Pon2 Serum paraoxonase/arylesterase 2 in Mus musculus [Q62086]

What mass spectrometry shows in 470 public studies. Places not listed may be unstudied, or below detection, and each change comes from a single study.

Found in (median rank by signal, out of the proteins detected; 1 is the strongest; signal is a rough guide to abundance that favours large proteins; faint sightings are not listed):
• liver-recruited macrophages [rank 220 of 4600 (1 study)]
• lung adenocarcinoma cells [rank 420 of 5500 (1 study)]
• gonadal white adipose tissue [rank 250 of 1000 (1 study)]
• gastric epithelial cells [rank 550 of 4400 (1 study)]
• alveolar macrophages [rank 540 of 4000 (1 study)]
• gonadal white adipocytes [rank 840 of 7600 (1 study)]
• cultured microglia [rank 810 of 7000 (1 study)]
• lens [rank 550 of 3100 (2 studies, 320 to 780)]
• lung endothelial cells [rank 360 of 900 (1 study)]
• epididymal white adipose tissue [rank 830 of 4800 (5 studies, 280 to 1300)]
• colon epithelial cells [rank 930 of 5800 (4 studies, 640 to 1300)]
• gonadal adipose tissue [rank 990 of 6400 (1 study)]
• forebrain [rank 1200 of 7600 (1 study)]
• astrocytes [rank 1200 of 6800 (2 studies, 200 to 2200)]
• neural stem cells [rank 910 of 4000 (3 studies, 700 to 4300)]
• hepatoma cells [rank 1400 of 8600 (1 study)]
• peritoneal macrophages [rank 1300 of 6800 (1 study)]
• Hoxb8-derived macrophages [rank 1100 of 5100 (2 studies, 900 to 1300)]
• proximal colon [rank 1200 of 5900 (1 study)]
• brain endothelial cells [rank 960 of 3700 (6 studies, 470 to 1900)]
• pericytes [rank 1100 of 5000 (1 study)]
• subcutaneous white adipose tissue [rank 1300 of 6100 (3 studies, 1100 to 1800)]
• Hoxb8-derived neutrophils [rank 1000 of 3900 (1 study)]
• quadriceps muscle [rank 1100 of 4200 (2 studies, 670 to 1500)]
• bone marrow-derived dendritic cells [rank 890 of 2900 (2 studies, 860 to 920)]
• colon epithelium (Mus musculus with Citrobacter rodentium) [rank 1400 of 6300 (1 study)]
• bone marrow-derived dendritic cells (Mus musculus with Murine coronavirus) [rank 870 of 2600 (1 study)]
• spinal cord macrophages [rank 1600 of 8400 (1 study)]
• splenic red pulp macrophages [rank 1400 of 6400 (1 study)]
• lung fibroblasts [rank 1500 of 7100 (1 study)]
• hepatocytes [rank 1400 of 6600 (3 studies, 1200 to 1900)]
• intestinal epithelial cells [rank 1500 of 7300 (1 study)]
• ileum [rank 1400 of 6100 (1 study)]
• hippocampal neurons [rank 1600 of 7300 (2 studies, 1200 to 1900)]
• skeletal muscle endothelial cells [rank 520 of 810 (1 study)]
• γδT17 cells [rank 1400 of 6100 (1 study)]
• microglia [rank 1400 of 6000 (9 studies, middle half 1000 to 1700)]
• subcutaneous adipose tissue [rank 1500 of 6200 (2 studies, 550 to 2500)]
• liver sinusoidal endothelial cells [rank 1600 of 6500 (1 study)]
• calvarial osteoblasts [rank 1400 of 4800 (1 study)]
• lymph node fibroblastic reticular cells [rank 1000 of 2800 (1 study)]
• visceral adipose tissue [rank 1600 of 6400 (2 studies, 580 to 2600)]
• paw skin [rank 1700 of 6900 (2 studies, 1500 to 1800)]
• small intestine epithelium [rank 1300 of 4200 (2 studies, 1000 to 1600)]
• liver endothelial cells [rank 1300 of 4100 (1 study)]
• rectus femoris muscle [rank 1100 of 2700 (1 study)]
• distal colon [rank 1600 of 6000 (1 study)]
• adipose tissue [rank 1700 of 6500 (1 study)]
• macrophages [rank 1500 of 5500 (2 studies, 810 to 2200)]
• cortico-hippocampal neurons [rank 1300 of 3800 (1 study)]
• cortex [rank 1700 of 6700 (1 study)]
• superior mesenteric artery [rank 1000 of 2400 (1 study)]
• podocytes [rank 1600 of 5500 (2 studies, 870 to 2300)]
• cortical cultures [rank 1400 of 4200 (1 study)]
• intestinal crypts [rank 1300 of 3800 (2 studies, 840 to 1800)]
• lung neutrophils [rank 1400 of 4000 (2 studies, 1300 to 1500)]
• lung [rank 1700 of 6000 (16 studies, middle half 1400 to 2200)]
• intestinal organoids [rank 1600 of 5300 (2 studies, 1300 to 1900)]
• blood myeloid cells [rank 1800 of 6000 (1 study)]
• pancreas [rank 2000 of 7400 (2 studies, 860 to 3100)]
• thoracic aorta [rank 2000 of 7900 (1 study)]
• nucleus accumbens [rank 1700 of 5400 (1 study)]
• small cell lung cancer cells [rank 1800 of 5700 (1 study)]
• Paneth cells (Mus musculus with Salmonella enterica) [rank 1600 of 4600 (1 study)]
• MutuDC cells [rank 1900 of 6400 (1 study)]
• tibialis anterior muscle [rank 1000 of 1900 (2 studies)]
• cecum [rank 1500 of 4200 (1 study)]
• cortical GFP-negative cells [rank 1500 of 3900 (2 studies, 1300 to 1600)]
• stomach [rank 2100 of 7700 (3 studies, 1300 to 2300)]
• Paneth cells [rank 1600 of 4600 (1 study)]
• small intestine [rank 1900 of 6000 (2 studies, 1200 to 2600)]
• T cells [rank 1900 of 6100 (3 studies, 1600 to 3000)]
• lung tumor [rank 1800 of 5500 (1 study)]
• large intestine [rank 2100 of 7300 (1 study)]
• gastrocnemius muscle [rank 1500 of 3800 (4 studies, 1100 to 2100)]
• hypothalamus [rank 2000 of 6300 (5 studies, 1100 to 2900)]
• brown adipose tissue [rank 1700 of 4600 (9 studies, middle half 1400 to 2400)]
• embryonic fibroblasts [rank 2100 of 6700 (15 studies, middle half 1800 to 2500)]
• bone marrow-derived macrophages [rank 1800 of 5100 (11 studies, middle half 1600 to 2000)]
• neural retina [rank 1900 of 5300 (1 study)]
• hippocampal slice culture [rank 1100 of 1800 (1 study)]
• liver [rank 1900 of 5100 (79 studies, middle half 1400 to 2200)]
• tendon [rank 1400 of 3000 (2 studies, 800 to 2100)]
• cortical cultures (Mus musculus with Human alphaherpesvirus 1) [rank 1700 of 4100 (1 study)]
• spinal cord neural stem cells [rank 2000 of 5400 (1 study)]
• jejunum [rank 2000 of 5400 (3 studies, 1200 to 2700)]
• LM3 cells [rank 2100 of 5800 (1 study)]
• reprogrammed hepatocytes [rank 1700 of 3800 (1 study)]
• soleus muscle [rank 1900 of 4800 (5 studies, 1400 to 2600)]
• skeletal muscle fibers [rank 1200 of 1800 (1 study)]
• mixed forebrain culture [rank 1600 of 3300 (1 study)]
• lens fiber cells [rank 1400 of 2300 (1 study)]
• natural killer cells [rank 1900 of 4600 (2 studies, 1600 to 2200)]
• spleen [rank 2400 of 7000 (10 studies, middle half 2000 to 2700)]
• forearm bone [rank 2300 of 6400 (1 study)]
• bone marrow inflammatory monocytes [rank 2300 of 6700 (1 study)]
• intestine [rank 2300 of 6000 (4 studies, 1600 to 2700)]
• spinal cord stem cell cultures [rank 2100 of 4900 (1 study)]
• glomerular endothelial cells [rank 1900 of 4000 (1 study)]
• spinal cord [rank 2200 of 5300 (2 studies, 2000 to 2300)]
• skeletal muscle [rank 1800 of 3600 (11 studies, middle half 1400 to 2400)]
• iKras PDAC cells [rank 2100 of 5100 (1 study)]
• Y1 cells [rank 1700 of 3400 (1 study)]
• fibroblasts [rank 2700 of 7900 (1 study)]
• peritoneal exudate cells [rank 2100 of 4700 (1 study)]
• preosteoclasts [rank 2300 of 5600 (1 study)]
• femur [rank 2400 of 6200 (1 study)]
• mesangial cells [rank 1800 of 3500 (1 study)]
• skin [rank 2200 of 5400 (2 studies, 1600 to 2900)]
• pancreatic epithelial cells [rank 2300 of 5400 (1 study)]
• colon [rank 1900 of 3900 (9 studies, middle half 1500 to 2000)]
• cortical neurons [rank 2400 of 6200 (2 studies, 2100 to 2700)]
• glomeruli [rank 3100 of 9700 (1 study)]
• glomerulus [rank 2000 of 4100 (2 studies, 1300 to 2700)]
• sciatic nerve [rank 2600 of 6700 (4 studies, 1300 to 3000)]
• synovial fluid cells [rank 1800 of 3100 (1 study)]
• marginal zone B cells [rank 2200 of 4900 (1 study)]
• splenic marginal zone B cells [rank 2200 of 4900 (1 study)]
• C2C12 myotubes [rank 2000 of 3700 (4 studies, 1400 to 2400)]
• cortical astrocytes [rank 2000 of 3900 (2 studies, 820 to 3200)]
• B16-F10 cells [rank 2800 of 7400 (1 study)]
• Hepa 1-6 cells [rank 2600 of 6100 (2 studies, 2400 to 2700)]
• dorsal root ganglion [rank 2900 of 7900 (3 studies, 2000 to 3300)]
• primary hepatocytes [rank 2300 of 4900 (2 studies, 1600 to 3000)]
• pancreatic cancer cells [rank 2800 of 7100 (1 study)]
• mammary xenograft tumor (Homo sapiens with Mus musculus) [rank 3000 of 8100 (1 study)]
• bone marrow [rank 2600 of 6200 (3 studies, 1200 to 3800)]
• AML12 cells [rank 2100 of 4100 (3 studies, 2000 to 3700)]
• IMG microglial cells [rank 2900 of 7700 (2 studies, 2300 to 3500)]
• submandibular gland [rank 2100 of 3900 (1 study)]
• tenocytes [rank 2600 of 6200 (1 study)]
• pelvis [rank 2600 of 6100 (1 study)]
• aorta [rank 2200 of 4400 (3 studies, 1900 to 2400)]
• KP-1 cells [rank 2000 of 3600 (1 study)]
• muscle [rank 2000 of 3500 (1 study)]
• calvaria [rank 2300 of 4600 (1 study)]
• RAW264.7 cells [rank 2400 of 5100 (4 studies, 750 to 3400)]
• ML-1 cells [rank 2900 of 7000 (1 study)]
• cortical thymic epithelial cells [rank 1900 of 2900 (1 study)]
• AML cells [rank 2600 of 5600 (1 study)]
• bEnd.3 cells [rank 2600 of 5600 (1 study)]
• Hoxb8 progenitor cells [rank 2400 of 4800 (1 study)]
• immortalized bone marrow-derived macrophages [rank 2500 of 5100 (3 studies, 760 to 3500)]
• bone marrow monocytes [rank 2300 of 4100 (1 study)]
• mIMCD-3 cells [rank 2500 of 5100 (2 studies, 2400 to 2700)]
• ovary [rank 3000 of 6900 (2 studies, 2700 to 3200)]
• prefrontal cortex [rank 2800 of 6200 (3 studies, 2300 to 3200)]
• cardiomyocytes [rank 2700 of 5800 (2 studies, 2500 to 3000)]
• KPK cells [rank 2200 of 3700 (1 study)]
• cerebral cortex [rank 3000 of 6900 (6 studies, 2500 to 4500)]
• thalamus [rank 3400 of 8800 (1 study)]
• retina [rank 2700 of 5400 (6 studies, 2400 to 3200)]
• NCU10K cells [rank 2200 of 3600 (1 study)]
• hematopoietic progenitor cells [rank 3000 of 6600 (1 study)]
• J774A.1 cells [rank 2900 of 5900 (1 study)]
• nucleus pulposus [rank 2400 of 4300 (1 study)]
• primary myoblasts [rank 2700 of 5000 (2 studies, 2400 to 2900)]
• osteoclasts [rank 2200 of 3400 (1 study)]
• C2C12 cells [rank 2900 of 6100 (2 studies, 2400 to 3400)]
• sublingual gland [rank 2400 of 3900 (1 study)]
• B16 cells [rank 2800 of 5600 (1 study)]
• heart left ventricle [rank 2700 of 5100 (1 study)]
• granulosa cells [rank 2200 of 3200 (1 study)]
• CD4+ T cells [rank 3200 of 7100 (7 studies, 2100 to 4100)]
• diaphragm [rank 3000 of 6100 (1 study)]
• cytotoxic T cells [rank 3100 of 6600 (1 study)]
• immortalized macrophages [rank 2700 of 4900 (1 study)]
• left ventricle [rank 2700 of 4800 (2 studies, 2500 to 2800)]
• hippocampus [rank 3000 of 6000 (16 studies, middle half 2200 to 3400)]
• right atrium [rank 2900 of 5500 (2 studies, 2700 to 3100)]
• bone marrow neutrophils [rank 2500 of 4000 (3 studies, 2200 to 2500)]
• CLU177 cells [rank 2500 of 4100 (1 study)]
• circle of Willis [rank 2500 of 4000 (1 study)]
• naive CD8+ T cells [rank 2600 of 4300 (1 study)]
• BV-2 cells [rank 3200 of 6200 (3 studies, 2200 to 3200)]
• pancreatic islets [rank 3400 of 7200 (4 studies, 3000 to 3700)]
• forepaw [rank 2400 of 3500 (1 study)]
• kidney glomerulus [rank 3800 of 8800 (1 study)]
• thymus [rank 3700 of 7900 (2 studies, 2300 to 5100)]
• heart [rank 3200 of 5900 (7 studies, 1200 to 3800)]
• forebrain excitatory neurons [rank 2800 of 4700 (1 study)]
• brain [rank 3200 of 6000 (24 studies, middle half 2400 to 3800)]
• sperm [rank 2800 of 4600 (2 studies, 2200 to 3400)]
• B cells [rank 3500 of 6800 (2 studies, 3300 to 3700)]
• cerebellum [rank 3400 of 6500 (4 studies, 2400 to 4400)]
• testis [rank 4100 of 9500 (2 studies, 3300 to 4900)]
• spleen B cells [rank 3300 of 5900 (2 studies, 2700 to 3800)]
• embryo head [rank 3700 of 7400 (1 study)]
• activated B cells [rank 3800 of 7800 (2 studies)]
• blood progenitor cells [rank 3900 of 8300 (1 study)]
• cancer-associated fibroblasts [rank 3200 of 5500 (1 study)]
• lineage-negative bone marrow cells [rank 2800 of 4000 (1 study)]
• left atrium [rank 3200 of 5300 (2 studies, 2800 to 3500)]
• colon (Mus musculus with Citrobacter rodentium) [rank 3000 of 4700 (1 study)]
• kidney [rank 3400 of 6000 (15 studies, middle half 3000 to 3700)]
• preCFU-E bone marrow progenitors [rank 3000 of 4400 (1 study)]
• NIH-3T3 cells [rank 3800 of 6800 (2 studies, 3600 to 4000)]
• Th2 cells [rank 3900 of 7200 (2 studies, 3300 to 4600)]
• right ventricle [rank 3200 of 4900 (2 studies, 3100 to 3300)]
• LLC cells [rank 3500 of 5500 (1 study)]
• skin fibroblasts [rank 3600 of 5400 (1 study)]
• lymph node T cells [rank 4100 of 7000 (1 study)]
• pancreatic cancer organoids [rank 3500 of 5100 (1 study)]
• CD8+ T cells [rank 4000 of 6800 (10 studies, middle half 3600 to 4500)]
• embryonic stem cells [rank 3700 of 5700 (2 studies, 2700 to 4700)]
• mast cells [rank 4000 of 6600 (1 study)]
• kidney tubules [rank 4000 of 6600 (1 study)]
• MEF cells [rank 3600 of 5100 (1 study)]
• BMA3.1A7 cells [rank 3800 of 5500 (1 study)]
• neural progenitor cells [rank 4100 of 6300 (1 study)]
• cardiac outflow tract [rank 4100 of 6200 (1 study)]
• striatum [rank 4500 of 6700 (4 studies, 2600 to 5300)]
• primary neurons [rank 5300 of 9200 (1 study)]
• somites [rank 5100 of 7800 (1 study)]
• anterior presomitic mesoderm [rank 5200 of 7500 (1 study)]
• posterior presomitic mesoderm [rank 5400 of 7800 (1 study)]

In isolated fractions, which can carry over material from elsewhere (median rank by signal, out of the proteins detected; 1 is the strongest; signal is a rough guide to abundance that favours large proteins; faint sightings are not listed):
• adipocytes, extracellular vesicles [rank 92 of 1800 (1 study)]
• intestine, integral membranes [rank 250 of 1900 (1 study)]
• J774 macrophages, light membranes [rank 460 of 3100 (1 study)]
• brain microvessels, microvascular fragments [rank 910 of 9100 (1 study)]
• lung, extracellular vesicles [rank 490 of 2600 (1 study)]
• urinary bladder, integral membranes [rank 410 of 1800 (1 study)]
• liver, membranes [rank 390 of 1600 (1 study)]
• spleen, integral membranes [rank 600 of 2200 (1 study)]
• bone marrow, membranes [rank 1200 of 8500 (1 study)]
• brain, extracellular vesicles [rank 600 of 2100 (1 study)]
• brain, synaptic vesicles [rank 760 of 3100 (1 study)]
• gastrocnemius muscle, soluble fraction [rank 900 of 4300 (1 study)]
• lung, nuclear extract [rank 1200 of 7400 (1 study)]
• liver, mitochondria [rank 760 of 2700 (1 study)]
• liver, cytoplasm [rank 1200 of 6600 (1 study)]
• liver, nuclear extract [rank 1300 of 6500 (1 study)]
• brain and spinal cord, myelin [rank 1000 of 4400 (1 study)]
• gonadal white adipocytes, culture medium [rank 1300 of 6900 (1 study)]
• retina, membranes [rank 1200 of 4200 (1 study)]
• small intestinal epithelial cells, membranes [rank 1500 of 6400 (1 study)]
• kidney, nuclear extract [rank 2100 of 7200 (1 study)]

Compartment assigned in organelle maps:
• endoplasmic reticulum [cortical neurons, primary neurons]

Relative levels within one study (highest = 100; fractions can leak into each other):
• liver 100, brain 44, kidney 30
• lung 100, kidney 8, spleen 8, thymus 2
• cultured microglia 100, microglia 28, BV-2 cells 18
• liver 100, kidney 63, brain 57
• gonadal adipose tissue 100, subcutaneous white adipose tissue 86, stomach 61, lung 51, down to heart 15
• paw skin 100, dorsal root ganglion 44, dorsal spinal cord 44, sciatic nerve 38
• fractions of neural stem cells: nucleus 100, whole 77, cytosol 20
• fractions of 4T1 cells: motile vesicles 100, 2800 g pellet 94, blebbisomes 53, large extracellular vesicles 28, down to small extracellular vesicles 5

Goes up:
• cytoplasmic fraction of bone marrow cells from INR leukemic mice co-cultured with bone marrow endothelial cells; Compound 27 Elovl1 inhibitor (5 days) vs vehicle: 2.2× (n=3)
• corpus callosum of mice; lysolecithin lesion at 7 dpi vs no injection: 1.8× (n=4)
• corpus callosum of mice; lysolecithin lesion at 14 dpi vs no injection: 1.8× (n=5)
• cultured mouse cells with wild-type ZNG1; Beng50 vs untreated, wild-type cells: 1.7× (n=4)
• mouse EPP2 pancreatic cancer cells with doxycycline-induced Cas9; Ctu1 knockout vs control, both DMSO: 1.6× (n=5)
• mouse EPP2 pancreatic cancer cells with doxycycline-induced Cas9; Elp3 knockout vs control, both DMSO: 2.1× (n=5)
• mouse EPP2 pancreatic cancer cells with doxycycline-induced Cas9; Ctu1 knockout vs control, both with 50 nM rapamycin: 2× (n=5)
• mouse EPP2 pancreatic cancer cells with doxycycline-induced Cas9; Elp3 knockout vs control, both with 50 nM rapamycin: 2.2× (n=5)
• hearts of 26-day-old Bud23 fl/fl mice; Bud23 knockout (Mck-Cre) vs Cre-negative littermate control: 1.9× (n=3)
• heart tissue of mice; heterozygous Chchd10 mutant knock-in vs wild type: 1.7× (n=4)
• hearts of mice; AAV wild-type Rbm20 vs PBS, in wild-type mice: 1.6× (n=4)
• neutrophils differentiated from mouse Hoxb8 cells for 4 days vs mouse Hoxb8 cell-derived progenitors, before differentiation; day 4 neutrophils vs day 0 progenitors, control cells: 3.9× (n=3)
• inguinal white adipose tissue of adult male C57BL/6J mice; high-fat diet-induced obesity vs chow-fed control: 1.5× (n=5)
• kidney of adult mice; unilateral ureteral obstruction vs sham operation: 1.7× (n=5)
• extracted fraction of kidneys from mice; Pkd1nl/nl vs wild type: 3.5× (n=4)
• Slc33a1 knockout KPK mouse lung cancer cells; Slc33a1 knockout with empty vector vs Slc33a1 cDNA add-back: 1.4× (n=3)
• primary hepatocytes isolated from liver of adult male C57BL/6NTac mice and 2D-cultured vs liver of adult male C57BL/6NTac mice; 24 h 2D culture of primary hepatocytes vs whole liver: 2.8× (n=8)
• testis of 11-month-old male mice; human aromatase overexpression (AROM+) vs wild type: 1.5× (n=3)

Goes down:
• primary B cells from mouse lymph nodes; activated vs naive: 3× (n=3)
• splenic CD23+ B cells from mice, purified and stimulated in vitro; TLR9 ligand added vs none, in wild-type B cells stimulated with anti-IgM and anti-CD40: 1.6× (n=4)
• splenic CD23+ B cells from mice, purified and stimulated in vitro; TLR9 ligand added vs none, in Rock1 knockout B cells stimulated with anti-IgM and anti-CD40: 1.5× (n=4)
• B cells purified from lymph nodes of adult C57BL/6 mice; anti-IgM + anti-CD40 (40 h) vs naive: 1.8× (n=3)
• B cells purified from lymph nodes of adult C57BL/6 mice; anti-IgM + anti-CD40 + IL-4 (40 h) vs naive: 1.9× (n=3)
• epididymal visceral white adipose tissue of mice; 8 weeks high-fat diet vs 8 weeks regular chow: 2.5× (n=5)
• epididymal visceral white adipose tissue of mice; 4 weeks high-fat diet then 4 weeks chow vs 8 weeks regular chow: 2.8× (n=5)
• medium conditioned for 24 h by gonadal white adipose tissue adipocytes from high-fat-diet-fed mice; medium from Atg7 knockout adipocytes vs medium from wild type adipocytes, both on high-fat diet: 1.6× (n=4)
• whole lenses of postnatal day 30 C57BL/6J mice vs whole lenses of postnatal day 1 C57BL/6J mice; postnatal day 30 vs postnatal day 1, wild type: 1.8× (n=3)
• liver of mice; liver-specific Lonp1 knockout vs wild type: 1.8× (n=3)

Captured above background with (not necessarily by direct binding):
• anti-FLAG pull-downs from Atg7 knockout mouse embryonic fibroblasts; ATG7(2) pull-down vs empty vector pull-down: 2.7× (n=3)
• anti-PROX1 and control IgG chromatin pull-downs from crosslinked nuclear extracts of liver of adult C57BL/6N mice; PROX1 pull-down vs control IgG: quantified only in PROX1 (n=4)

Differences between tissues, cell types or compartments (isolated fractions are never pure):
• extracellular vesicles from mouse 4T1 breast cancer cells; MoVes vs small EVs: 20× higher (n=3)
• extracellular vesicles from mouse 4T1 breast cancer cells; MoVes vs large EVs: 3.2× higher (n=3)
• Mus musculus; brain capillary fraction vs whole brain lysate: 7× higher (n=4)
• Mus musculus; isolated brain endothelial cells vs full brain tissue: 6.3× higher (n=4)
• Mus musculus; GFP-positive interneurons vs GFP-negative cells, both from sham mice: 5.1× lower (n=6)
• Mus musculus; GFP-positive interneurons vs GFP-negative cells, both sham: 6× lower (n=6)
• Mus musculus; distal vs proximal colon epithelium: 1.5× lower (n=4)
• Mus musculus nuclear extract; kidney vs liver, ZT4: 2.2× lower (n=3)
• Mus musculus nuclear extract; kidney vs liver, ZT7: 2.7× lower (n=3)
• Mus musculus nuclear extract; kidney vs liver, ZT10: 3× lower (n=3)
• Mus musculus; liver vs brain: 2.3× higher (n=2)
• Mus musculus; liver vs brain: 1.7× higher (n=2)
• Mus musculus; lung vs kidney: 11× higher (n=3)
• Mus musculus nuclear extract; lung vs liver, ZT7: 1.6× higher (n=3)
• mouse neural stem cells; nucleus vs cytosol: 4× higher (n=4)
• Mus musculus; sorted mast cells vs total peritoneal exudate cells: 2.1× lower (n=6)
• Mus musculus; podocytes vs endothelial cells: 1.9× lower (n=5)
• heart tissue of mice; right atrium vs right ventricle: 2.2× higher (n=3)
• Mus musculus; epithelial cell-enriched fraction vs whole jejunum tissue: 2.4× higher (n=9)
• Mus musculus; thymus vs spleen: 4× lower (n=3)